Methylenetetrahydrofolate reductase (metF), Pseudomonas aeruginosa [Q9I687]

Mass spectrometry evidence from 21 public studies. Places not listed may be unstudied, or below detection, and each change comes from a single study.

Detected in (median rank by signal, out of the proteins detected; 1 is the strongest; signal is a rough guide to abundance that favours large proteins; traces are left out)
cultured cells; rank 430 of 2800 (15 studies, middle half 370 to 540)
cultured cells (Pseudomonas aeruginosa with Pseudomonas phage WCHPA-P1); rank 480 of 3400 (1 study)
pellicle biofilm; rank 380 of 1800 (1 study)
cultured cells (Pseudomonas aeruginosa with Pseudomonas phage phiKZ); rank 520 of 3000 (2 studies, 380 to 650)
intracellular in epithelial cells (Pseudomonas aeruginosa with Homo sapiens); rank 740 of 4200 (1 study)

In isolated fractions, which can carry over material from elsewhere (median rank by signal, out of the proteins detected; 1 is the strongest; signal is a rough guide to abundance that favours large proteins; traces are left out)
cultured cells, soluble fraction; rank 300 of 2200 (1 study)
cultured cells, extracellular vesicles; rank 270 of 1500 (2 studies, 190 to 350)

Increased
nutrient-replete growth vs 48 h nitrogen starvation — Pseudomonas aeruginosa UCBPP-PA14 cells in MOPS minimal medium — 2.3-fold (n=4)

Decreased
carbenicillin (4 h) vs untreated 4 h control — Pseudomonas aeruginosa clinical isolate LESB58 grown in cation-adjusted Mueller-Hinton broth — 1.9-fold (n=4)
oxaborole-resistant mutant 5 vs wild type — Pseudomonas aeruginosa cultured in LB medium to early stationary phase — 1.6-fold (n=4)
oxaborole-resistant mutant 7 vs wild type — Pseudomonas aeruginosa cultured in LB medium to early stationary phase — 1.6-fold (n=4)
oxaborole-resistant mutant 10 vs wild type — Pseudomonas aeruginosa cultured in LB medium to early stationary phase — 1.6-fold (n=4)
oxaborole-resistant mutant 11 vs wild type — Pseudomonas aeruginosa cultured in LB medium to early stationary phase — 1.8-fold (n=4)

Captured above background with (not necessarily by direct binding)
heme probe IW39 vs DMSO, cells grown in minimal medium — probe-labelled, biotin-enriched proteins from Pseudomonas aeruginosa PAO1 cells — 2.1-fold (n=4)